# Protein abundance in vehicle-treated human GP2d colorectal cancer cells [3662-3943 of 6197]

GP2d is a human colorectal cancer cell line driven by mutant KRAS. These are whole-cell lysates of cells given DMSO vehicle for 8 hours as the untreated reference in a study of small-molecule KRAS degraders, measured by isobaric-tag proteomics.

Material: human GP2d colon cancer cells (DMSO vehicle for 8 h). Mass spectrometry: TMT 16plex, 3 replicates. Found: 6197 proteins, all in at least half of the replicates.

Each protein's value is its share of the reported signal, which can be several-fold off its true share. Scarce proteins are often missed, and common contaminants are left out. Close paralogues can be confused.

  Bridge-like lipid transfer protein family member 3B (BLTP3B) [A0JNW5]: 47 ppm
  Syntaxin-binding protein 1 (STXBP1) [P61764]: 47 ppm
  E3 ubiquitin-protein ligase ARIH2 (ARIH2) [O95376]: 47 ppm
  Sialate O-acetylesterase (SIAE) [Q9HAT2]: 47 ppm
  Transcription intermediary factor 1-alpha (TRIM24) [O15164]: 47 ppm
  Active regulator of SIRT1 (RPS19BP1) [Q86WX3]: 46 ppm
  Vacuolar protein sorting-associated protein 11 homolog (VPS11) [Q9H270]: 46 ppm
  Transcription initiation factor TFIID subunit 5 (TAF5) [Q15542]: 46 ppm
  Protein PRRC2B (PRRC2B) [Q5JSZ5]: 46 ppm
  Protein kinase C iota type (PRKCI) [P41743]: 46 ppm
  Proline-rich protein 15 (PRR15) [Q8IV56]: 46 ppm
  ATP synthase F(0) complex subunit f, mitochondrial (ATP5MF) [P56134]: 46 ppm
  Cyclic AMP-responsive element-binding protein 1 (CREB1/CREM) [P16220]: 46 ppm
  Proto-oncogene tyrosine-protein kinase Src (SRC) [P12931]: 46 ppm
  RNA-binding protein 7 (RBM7) [Q9Y580]: 46 ppm
  Threonylcarbamoyl-AMP synthase (YRDC) [Q86U90]: 46 ppm
  Trafficking protein particle complex subunit 11 (TRAPPC11) [Q7Z392]: 46 ppm
  Huntingtin-interacting protein 1 (HIP1) [O00291]: 46 ppm
  5-formyltetrahydrofolate cyclo-ligase (MTHFS) [P49914]: 46 ppm
  Selenocysteine lyase (SCLY) [Q96I15]: 46 ppm
  2-hydroxyacyl-CoA lyase 2 (ILVBL) [A1L0T0]: 46 ppm
  Solute carrier family 35 member F2 (SLC35F2) [Q8IXU6]: 46 ppm
  Echinoderm microtubule-associated protein-like 2 (EML2) [O95834]: 46 ppm
  Large ribosomal subunit protein mL53 (MRPL53) [Q96EL3]: 46 ppm
  Protein DDI1 homolog 2 (DDI2) [Q5TDH0]: 46 ppm
  Integrator complex subunit 12 (INTS12) [Q96CB8]: 46 ppm
  UPF0489 protein C5orf22 (C5orf22) [Q49AR2]: 46 ppm
  Serine/threonine-protein kinase Chk1 (CHEK1) [O14757]: 46 ppm
  Ras-related protein Rap-2b (RAP2B) [P61225]: 46 ppm
  Malonate--CoA ligase ACSF3, mitochondrial (ACSF3) [Q4G176]: 46 ppm
  EKC/KEOPS complex subunit GON7 (GON7) [Q9BXV9]: 46 ppm
  Envoplakin (EVPL) [Q92817]: 46 ppm
  Switch-associated protein 70 (SWAP70) [Q9UH65]: 46 ppm
  Mitochondrial potassium channel ATP-binding subunit (ABCB8) [Q9NUT2]: 46 ppm
  DNA-directed RNA polymerase III subunit RPC5 (POLR3E) [Q9NVU0]: 46 ppm
  BTB/POZ domain-containing protein KCTD3 (KCTD3) [Q9Y597]: 46 ppm
  Menin (MEN1) [O00255]: 46 ppm
  Zinc finger protein 148 (ZNF148) [Q9UQR1]: 46 ppm
  NK-tumor recognition protein (NKTR) [P30414]: 46 ppm
  GTPase KRas (KRAS) [P01116]: 46 ppm
  Pumilio homolog 2 (PUM2) [Q8TB72]: 46 ppm
  NADH dehydrogenase [ubiquinone] 1 beta subcomplex subunit 10 (NDUFB10) [O96000]: 46 ppm
  Bis(5'-adenosyl)-triphosphatase ENPP4 (ENPP4) [Q9Y6X5]: 46 ppm
  Mitochondrial genome maintenance exonuclease 1 (MGME1) [Q9BQP7]: 46 ppm
  PDZ and LIM domain protein 7 (PDLIM7) [Q9NR12]: 46 ppm
  Inositol polyphosphate multikinase (IPMK) [Q8NFU5]: 45 ppm
  Mitochondrial import inner membrane translocase subunit Tim8 B (TIMM8B) [Q9Y5J9]: 45 ppm
  Cyclin-H (CCNH) [P51946]: 45 ppm
  NADH dehydrogenase [ubiquinone] 1 beta subcomplex subunit 4 (NDUFB4) [O95168]: 45 ppm
  Transmembrane protein 87A (TMEM87A) [Q8NBN3]: 45 ppm
  NADH dehydrogenase [ubiquinone] 1 beta subcomplex subunit 6 (NDUFB6) [O95139]: 45 ppm
  Outer kinetochore KNL1 complex subunit ZWINT (ZWINT) [O95229]: 45 ppm
  Serine/threonine/tyrosine-interacting-like protein 2 (STYXL2) [Q5VZP5]: 45 ppm
  Replication termination factor 2 (RTF2) [Q9BY42]: 45 ppm
  Interferon-related developmental regulator 2 (IFRD2) [Q12894]: 45 ppm
  Coiled-coil domain-containing protein 134 (CCDC134) [Q9H6E4]: 45 ppm
  Golgi-associated PDZ and coiled-coil motif-containing protein (GOPC) [Q9HD26]: 45 ppm
  Dynactin subunit 6 (DCTN6) [O00399]: 45 ppm
  DNA replication complex GINS protein PSF1 (GINS1) [Q14691]: 45 ppm
  CTTNBP2 N-terminal-like protein (CTTNBP2NL) [Q9P2B4]: 45 ppm
  Protein argonaute-1 (AGO1/AGO3) [Q9UL18]: 45 ppm
  Glycogen synthase kinase-3 beta (GSK3B) [P49841]: 45 ppm
  Ubiquitin-conjugating enzyme E2 T (UBE2T) [Q9NPD8]: 45 ppm
  Leucine-rich repeat flightless-interacting protein 2 (LRRFIP2) [Q9Y608]: 45 ppm
  Nucleolar and spindle-associated protein 1 (NUSAP1) [Q9BXS6]: 45 ppm
  COX assembly mitochondrial protein 2 homolog (CMC2) [Q9NRP2]: 45 ppm
  Phosphatidylglycerophosphatase and protein-tyrosine phosphatase 1 (PTPMT1) [Q8WUK0]: 45 ppm
  Neudesin (NENF) [Q9UMX5]: 45 ppm
  Telomerase-binding protein EST1A (SMG6) [Q86US8]: 45 ppm
  Allograft inflammatory factor 1-like (AIF1L) [Q9BQI0]: 45 ppm
  Vacuolar protein sorting-associated protein 18 homolog (VPS18) [Q9P253]: 45 ppm
  11-beta-hydroxysteroid dehydrogenase type 2 (HSD11B2) [P80365]: 45 ppm
  Phosphoenolpyruvate carboxykinase, cytosolic [GTP] (PCK1) [P35558]: 45 ppm
  Volume-regulated anion channel subunit LRRC8D (LRRC8D) [Q7L1W4]: 45 ppm
  Polypeptide N-acetylgalactosaminyltransferase 6 (GALNT6) [Q8NCL4]: 45 ppm
  Origin recognition complex subunit 6 (ORC6) [Q9Y5N6]: 45 ppm
  Oxysterol-binding protein-related protein 10 (OSBPL10) [Q9BXB5]: 45 ppm
  Polyadenylate-binding protein-interacting protein 2 (PAIP2) [Q9BPZ3]: 45 ppm
  Methylsterol monooxygenase 1 (MSMO1) [Q15800]: 45 ppm
  U6 snRNA-associated Sm-like protein LSm3 (LSM3) [P62310]: 45 ppm
  BPTF-associated chromatin complex component 1 (BACC1) [Q8IXM2]: 45 ppm
  Casein kinase I isoform delta (CSNK1D) [P48730]: 45 ppm
  Endoplasmic reticulum aminopeptidase 1 (ERAP1) [Q9NZ08]: 45 ppm
  Heat shock 70 kDa protein 13 (HSPA13) [P48723]: 45 ppm
  Histone-lysine N-methyltransferase SETD7 (SETD7) [Q8WTS6]: 44 ppm
  Zinc finger protein 384 (ZNF384) [Q8TF68]: 44 ppm
  Acid sphingomyelinase-like phosphodiesterase 3b (SMPDL3B) [Q92485]: 44 ppm
  Cytoskeleton-associated protein 2 (CKAP2) [Q8WWK9]: 44 ppm
  TOX high mobility group box family member 4 (TOX4) [O94842]: 44 ppm
  Protein unc-119 homolog B (UNC119B) [A6NIH7]: 44 ppm
  Chromatin modification-related protein MEAF6 (MEAF6) [Q9HAF1]: 44 ppm
  Transcription factor Sp1 (SP1) [P08047]: 44 ppm
  tRNA (uracil-5-)-methyltransferase homolog A (TRMT2A) [Q8IZ69]: 44 ppm
  Queuine tRNA-ribosyltransferase catalytic subunit 1 (QTRT1) [Q9BXR0]: 44 ppm
  Peroxisomal membrane protein 2 (PXMP2) [Q9NR77]: 44 ppm
  Aldo-keto reductase family 1 member C3 (AKR1C3) [P42330]: 44 ppm
  Putative GTP-binding protein 6 (GTPBP6) [O43824]: 44 ppm
  LIM and senescent cell antigen-like-containing domain protein 1 (LIMS1) [P48059]: 44 ppm
  Endoplasmic reticulum protein SC65 (P3H4) [Q92791]: 44 ppm
  Mitochondrial calcium uniporter regulator 1 (MCUR1) [Q96AQ8]: 44 ppm
  ADP-ribosylhydrolase ARH3 (ADPRS) [Q9NX46]: 44 ppm
  Kunitz-type protease inhibitor 2 (SPINT2) [O43291]: 44 ppm
  Core-binding factor subunit beta (CBFB) [Q13951]: 44 ppm
  Ribose-phosphate pyrophosphokinase 1 (PRPS1) [P60891]: 44 ppm
  Quinone oxidoreductase-like protein 1 (CRYZL1) [O95825]: 44 ppm
  Transcriptional repressor CTCF (CTCF) [P49711]: 44 ppm
  E3 ubiquitin-protein ligase makorin-2 (MKRN2) [Q9H000]: 44 ppm
  Regulator of nonsense transcripts 3B (UPF3B) [Q9BZI7]: 44 ppm
  Ras-associated and pleckstrin homology domains-containing protein 1 (RAPH1) [Q70E73]: 44 ppm
  Histone acetyltransferase p300 (EP300) [Q09472]: 44 ppm
  Transmembrane emp24 domain-containing protein 1 (TMED1) [Q13445]: 44 ppm
  5-taurinomethyluridine-[tRNA] synthase subunit MTO1, mitochondrial (MTO1) [Q9Y2Z2]: 44 ppm
  Serine protease HTRA2, mitochondrial (HTRA2) [O43464]: 44 ppm
  Adaptin ear-binding coat-associated protein 1 (NECAP1) [Q8NC96]: 44 ppm
  Ubiquitin-conjugating enzyme E2 D3 (UBE2D3/UBE2D2) [P61077]: 44 ppm
  Arginine/serine-rich coiled-coil protein 2 (RSRC2) [Q7L4I2]: 44 ppm
  RNA-binding protein 33 (RBM33) [Q96EV2]: 44 ppm
  TBC1 domain family member 23 (TBC1D23) [Q9NUY8]: 44 ppm
  Serine/threonine-protein kinase Sgk2 (SGK2) [Q9HBY8]: 44 ppm
  Serine/threonine-protein phosphatase 6 regulatory subunit 1 (PPP6R1) [Q9UPN7]: 44 ppm
  Methylosome subunit pICln (CLNS1A) [P54105]: 44 ppm
  Nuclease EXOG, mitochondrial (EXOG) [Q9Y2C4]: 44 ppm
  Serine/threonine-protein phosphatase 2A 56 kDa regulatory subunit gamma isoform (PPP2R5C) [Q13362]: 44 ppm
  TBC1 domain family member 24 (TBC1D24) [Q9ULP9]: 44 ppm
  DNA topoisomerase 3-beta-1 (TOP3B) [O95985]: 44 ppm
  Histone deacetylase complex subunit SAP130 (SAP130) [Q9H0E3]: 43 ppm
  UPF0598 protein C8orf82 (C8orf82) [Q6P1X6]: 43 ppm
  ER membrane protein complex subunit 8 (EMC8) [O43402]: 43 ppm
  Large ribosomal subunit protein uL18m (MRPL18) [Q9H0U6]: 43 ppm
  1-acyl-sn-glycerol-3-phosphate acyltransferase beta (AGPAT2) [O15120]: 43 ppm
  Complex I intermediate-associated protein 30, mitochondrial (NDUFAF1) [Q9Y375]: 43 ppm
  Serine/threonine-protein phosphatase CPPED1 (CPPED1) [Q9BRF8]: 43 ppm
  Protein PAXX (PAXX) [Q9BUH6]: 43 ppm
  Nuclear respiratory factor 1 (NRF1) [Q16656]: 43 ppm
  Ferrochelatase, mitochondrial (FECH) [P22830]: 43 ppm
  FAD-dependent oxidoreductase domain-containing protein 1 (FOXRED1) [Q96CU9]: 43 ppm
  Negative elongation factor C/D (NELFCD) [Q8IXH7]: 43 ppm
  Claudin-3 (CLDN3) [O15551]: 43 ppm
  Prominin-2 (PROM2) [Q8N271]: 43 ppm
  Conserved oligomeric Golgi complex subunit 8 (COG8) [Q96MW5]: 43 ppm
  Cell division cycle-associated protein 2 (CDCA2) [Q69YH5]: 43 ppm
  NADH dehydrogenase [ubiquinone] 1 alpha subcomplex subunit 7 (NDUFA7) [O95182]: 43 ppm
  ER lumen protein-retaining receptor 1 (KDELR1/KDELR2) [P24390]: 43 ppm
  Signal peptidase complex catalytic subunit SEC11C (SEC11C) [Q9BY50]: 43 ppm
  FAST kinase domain-containing protein 1, mitochondrial (FASTKD1) [Q53R41]: 43 ppm
  Guanine nucleotide exchange factor VAV3 (VAV3) [Q9UKW4]: 43 ppm
  TBC1 domain family member 2A (TBC1D2) [Q9BYX2]: 43 ppm
  Ubiquitin-conjugating enzyme E2 R2 (UBE2R2) [Q712K3]: 43 ppm
  HCLS1-binding protein 3 (HS1BP3) [Q53T59]: 43 ppm
  Serine/threonine-protein kinase ATR (ATR) [Q13535]: 43 ppm
  Histone lysine demethylase PHF8 (PHF8) [Q9UPP1]: 43 ppm
  Pre-mRNA-splicing factor 18 (PRPF18) [Q99633]: 43 ppm
  M-phase inducer phosphatase 3 (CDC25C) [P30307]: 43 ppm
  N(6)-adenosine-methyltransferase non-catalytic subunit METTL14 (METTL14) [Q9HCE5]: 43 ppm
  Integrin alpha-2 (ITGA2) [P17301]: 43 ppm
  Kinesin-like protein KIF20B (KIF20B) [Q96Q89]: 43 ppm
  HAUS augmin-like complex subunit 8 (HAUS8) [Q9BT25]: 43 ppm
  Protein arginine N-methyltransferase 9 (PRMT9) [Q6P2P2]: 43 ppm
  Protein SCAI (SCAI) [Q8N9R8]: 43 ppm
  Sulfotransferase 2B1 (SULT2B1) [O00204]: 43 ppm
  Autophagy-related protein 9A (ATG9A) [Q7Z3C6]: 43 ppm
  CCR4-NOT transcription complex subunit 2 (CNOT2) [Q9NZN8]: 43 ppm
  Ubiquitin-associated domain-containing protein 2 (UBAC2) [Q8NBM4]: 43 ppm
  Protein SCO2 homolog, mitochondrial (SCO2) [O43819]: 43 ppm
  Protein tyrosine phosphatase type IVA 1 (PTP4A1) [Q93096]: 43 ppm
  Coiled-coil domain-containing protein 97 (CCDC97) [Q96F63]: 43 ppm
  Core histone macro-H2A.2 (MACROH2A2) [Q9P0M6]: 43 ppm
  Protein IMPACT (IMPACT) [Q9P2X3]: 43 ppm
  Protein mono-ADP-ribosyltransferase PARP12 (PARP12) [Q9H0J9]: 43 ppm
  F-box only protein 22 (FBXO22) [Q8NEZ5]: 42 ppm
  NF-X1-type zinc finger protein NFXL1 (NFXL1) [Q6ZNB6]: 42 ppm
  ADP-ribose glycohydrolase OARD1 (OARD1) [Q9Y530]: 42 ppm
  Multiple inositol polyphosphate phosphatase 1 (MINPP1) [Q9UNW1]: 42 ppm
  Mediator of RNA polymerase II transcription subunit 17 (MED17) [Q9NVC6]: 42 ppm
  Transmembrane protein 70, mitochondrial (TMEM70) [Q9BUB7]: 42 ppm
  Mesoderm induction early response protein 1 (MIER1) [Q8N108]: 42 ppm
  SUZ RNA-binding domain-containing (SZRD1) [Q7Z422]: 42 ppm
  Cochlin (COCH) [O43405]: 42 ppm
  Sodium/bile acid cotransporter 4 (SLC10A4) [Q96EP9]: 42 ppm
  Lysophosphatidylserine lipase ABHD12 (ABHD12) [Q8N2K0]: 42 ppm
  Putative WAS protein family homolog 3 (WASH3P/WASH2P/WASH6P/…) [C4AMC7]: 42 ppm
  [Pyruvate dehydrogenase [acetyl-transferring]]-phosphatase 1, mitochondrial (PDP1) [Q9P0J1]: 42 ppm
  Signal peptidase complex catalytic subunit SEC11A (SEC11A) [P67812]: 42 ppm
  Tenascin (TNC) [P24821]: 42 ppm
  Myotubularin-related protein 10 (MTMR10) [Q9NXD2]: 42 ppm
  Thioredoxin reductase-like selenoprotein T (SELENOT) [P62341]: 42 ppm
  Inhibitor of nuclear factor kappa-B kinase subunit beta (IKBKB) [O14920]: 42 ppm
  Tudor domain-containing protein 7 (TDRD7) [Q8NHU6]: 42 ppm
  Mediator of RNA polymerase II transcription subunit 4 (MED4) [Q9NPJ6]: 42 ppm
  Melanoma-associated antigen D1 (MAGED1) [Q9Y5V3]: 42 ppm
  rRNA N(6)-adenosine-methyltransferase METTL5 (METTL5) [Q9NRN9]: 42 ppm
  RNA-binding protein 45 (RBM45) [Q8IUH3]: 42 ppm
  Ankyrin repeat domain-containing protein 22 (ANKRD22) [Q5VYY1]: 42 ppm
  Large ribosomal subunit protein mL64 (GADD45GIP1) [Q8TAE8]: 42 ppm
  2-aminoethanethiol dioxygenase (ADO) [Q96SZ5]: 42 ppm
  Xylulose kinase (XYLB) [O75191]: 42 ppm
  Plasminogen receptor (KT) (PLGRKT) [Q9HBL7]: 42 ppm
  Protein deacetylase HDAC6 (HDAC6) [Q9UBN7]: 42 ppm
  Exopolyphosphatase PRUNE1 (PRUNE1) [Q86TP1]: 42 ppm
  Endoplasmic reticulum-Golgi intermediate compartment protein 3 (ERGIC3) [Q9Y282]: 42 ppm
  Axin-1 (AXIN1) [O15169]: 42 ppm
  Caspase-2 (CASP2) [P42575]: 42 ppm
  Vacuolar-sorting protein SNF8 (SNF8) [Q96H20]: 42 ppm
  Spindlin-1 (SPIN1/SPIN3) [Q9Y657]: 42 ppm
  Septin-8 (SEPTIN8) [Q92599]: 42 ppm
  NADH dehydrogenase [ubiquinone] 1 alpha subcomplex subunit 12 (NDUFA12) [Q9UI09]: 42 ppm
  DCN1-like protein 5 (DCUN1D5) [Q9BTE7]: 42 ppm
  Beta-glucuronidase (GUSB) [P08236]: 42 ppm
  Sideroflexin-4 (SFXN4) [Q6P4A7]: 42 ppm
  Lethal(2) giant larvae protein homolog 1 (LLGL1) [Q15334]: 42 ppm
  Ankyrin repeat and SAM domain-containing protein 4B (ANKS4B) [Q8N8V4]: 42 ppm
  Transmembrane protein 106B (TMEM106B) [Q9NUM4]: 42 ppm
  Ribosome biogenesis protein SLX9 homolog (SLX9) [Q9NSI2]: 42 ppm
  Protein CASC3 (CASC3) [O15234]: 42 ppm
  Annexin A6 (ANXA6) [P08133]: 42 ppm
  NADH dehydrogenase [ubiquinone] 1 beta subcomplex subunit 3 (NDUFB3) [O43676]: 41 ppm
  Ubiquitin-conjugating enzyme E2 S (UBE2S) [Q16763]: 41 ppm
  HAUS augmin-like complex subunit 3 (HAUS3) [Q68CZ6]: 41 ppm
  Dehydrogenase/reductase SDR family member 11 (DHRS11) [Q6UWP2]: 41 ppm
  Histone-lysine N-methyltransferase EHMT2 (EHMT2) [Q96KQ7]: 41 ppm
  Vacuolar protein sorting-associated protein 33A (VPS33A) [Q96AX1]: 41 ppm
  Pre-mRNA-splicing regulator WTAP (WTAP) [Q15007]: 41 ppm
  Nucleoside diphosphate kinase 3 (NME3) [Q13232]: 41 ppm
  Cytoplasmic tRNA 2-thiolation protein 2 (CTU2) [Q2VPK5]: 41 ppm
  Ubiquitin carboxyl-terminal hydrolase 16 (USP16) [Q9Y5T5]: 41 ppm
  NAD kinase 2, mitochondrial (NADK2) [Q4G0N4]: 41 ppm
  Rhophilin-2 (RHPN2) [Q8IUC4]: 41 ppm
  Cytosolic iron-sulfur assembly component 2A (CIAO2A) [Q9H5X1]: 41 ppm
  SKA complex subunit 1 (SKA1) [Q96BD8]: 41 ppm
  Protein cholesin (CHLSN) [Q9BRJ6]: 41 ppm
  Phospholipid-transporting ATPase IC (ATP8B1) [O43520]: 41 ppm
  Peroxisomal acyl-coenzyme A oxidase 2 (ACOX2) [Q99424]: 41 ppm
  Solute carrier family 12 member 9 (SLC12A9) [Q9BXP2]: 41 ppm
  Bile salt-activated lipase (CEL) [P19835]: 41 ppm
  Beta-parvin (PARVB) [Q9HBI1]: 41 ppm
  Integrator complex subunit 10 (INTS10) [Q9NVR2]: 41 ppm
  Protein FAM83D (FAM83D) [Q9H4H8]: 41 ppm
  Cyclin-dependent kinase 4 (CDK4) [P11802]: 41 ppm
  STAM-binding protein (STAMBP) [O95630]: 41 ppm
  Small ribosomal subunit protein uS2m (MRPS2) [Q9Y399]: 41 ppm
  ASNSD1 upstream open reading frame protein (ASDURF) [L0R819]: 41 ppm
  Alpha-1,2-mannosyltransferase ALG9 (ALG9) [Q9H6U8]: 41 ppm
  Exocyst complex component 3 (EXOC3) [O60645]: 41 ppm
  COX assembly mitochondrial protein homolog (CMC1) [Q7Z7K0]: 41 ppm
  Leucine-rich repeat and WD repeat-containing protein 1 (LRWD1) [Q9UFC0]: 41 ppm
  Polypeptide N-acetylgalactosaminyltransferase 1 (GALNT1) [Q10472]: 41 ppm
  Ras-related protein Rab-43 (RAB43) [Q86YS6]: 41 ppm
  Zinc finger protein 512 (ZNF512) [Q96ME7]: 41 ppm
  Dynactin subunit 3 (DCTN3) [O75935]: 41 ppm
  YTH domain-containing family protein 1 (YTHDF1) [Q9BYJ9]: 41 ppm
  Volume-regulated anion channel subunit LRRC8E (LRRC8E) [Q6NSJ5]: 41 ppm
  Growth factor receptor-bound protein 7 (GRB7) [Q14451]: 40 ppm
  Chromobox protein homolog 8 (CBX8) [Q9HC52]: 40 ppm
  Prostatic acid phosphatase (ACP3) [P15309]: 40 ppm
  Polyamine-transporting ATPase 13A3 (ATP13A3) [Q9H7F0]: 40 ppm
  Syntaxin-10 (STX10) [O60499]: 40 ppm
  Adipose-secreted signaling protein (ADISSP) [Q9GZN8]: 40 ppm
  Cytosolic non-specific dipeptidase (CNDP2) [Q96KP4]: 40 ppm
  Prostaglandin reductase 2 (PTGR2) [Q8N8N7]: 40 ppm
  Large ribosomal subunit protein mL65 (MRPS30) [Q9NP92]: 40 ppm
  PMS1 protein homolog 1 (PMS1) [P54277]: 40 ppm
  Peroxisomal membrane protein 11B (PEX11B) [O96011]: 40 ppm
  Mitochondrial carrier homolog 1 (MTCH1) [Q9NZJ7]: 40 ppm
  Protein FAM98A (FAM98A) [Q8NCA5]: 40 ppm
  12S rRNA N(4)-cytidine methyltransferase METTL15 (METTL15) [A6NJ78]: 40 ppm
  E3 ubiquitin-protein transferase RMND5A (RMND5A) [Q9H871]: 40 ppm
  Non-structural maintenance of chromosomes element 3 homolog (NSMCE3) [Q96MG7]: 40 ppm
  Vesicle transport protein USE1 (USE1) [Q9NZ43]: 40 ppm
  Utrophin (UTRN) [P46939]: 40 ppm
  Dual specificity mitogen-activated protein kinase kinase 7 (MAP2K7) [O14733]: 40 ppm
  Ragulator complex protein LAMTOR2 (LAMTOR2) [Q9Y2Q5]: 40 ppm
  E3 ubiquitin-protein ligase RNF113A (RNF113A) [O15541]: 40 ppm
  Centrosomal AT-AC splicing factor (CENATAC) [Q86UT8]: 40 ppm
  Protein furry homolog-like (FRYL) [O94915]: 40 ppm
  Ras-related protein Rab-20 (RAB20) [Q9NX57]: 40 ppm
  Translocon-associated protein subunit gamma (SSR3) [Q9UNL2]: 40 ppm
  PIN2/TERF1-interacting telomerase inhibitor 1 (PINX1) [Q96BK5]: 40 ppm
  CD320 antigen (CD320) [Q9NPF0]: 40 ppm
  DNA-directed RNA polymerase III subunit RPC2 (POLR3B) [Q9NW08]: 40 ppm
  Phosphatidylinositol 4-kinase type 2-beta (PI4K2B) [Q8TCG2]: 40 ppm
  Retinol dehydrogenase 14 (RDH14) [Q9HBH5]: 40 ppm
  Kinesin light chain 4 (KLC4) [Q9NSK0]: 40 ppm